**APZ42_002346 – Uncharacterized protein in Daphnia magna**

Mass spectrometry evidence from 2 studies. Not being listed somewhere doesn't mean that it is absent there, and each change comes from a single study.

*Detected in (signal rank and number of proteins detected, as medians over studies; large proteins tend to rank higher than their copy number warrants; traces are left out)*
- whole organism | rank 110 of 2300 (1 study)
- whole body | rank 260 of 4400 (1 study)
- gut | rank 1300 of 5000 (1 study)